== CG2915, Zinc carboxypeptidase A 1, Drosophila melanogaster ==

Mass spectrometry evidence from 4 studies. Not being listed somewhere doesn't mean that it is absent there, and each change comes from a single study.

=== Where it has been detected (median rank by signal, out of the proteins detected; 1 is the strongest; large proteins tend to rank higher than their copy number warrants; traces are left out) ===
• embryo [rank 520 of 1600 (1 study)]
• whole body [rank 810 of 3100 (1 study)]
• midgut [rank 820 of 2400 (1 study)]
• head [rank 1600 of 5300 (1 study)]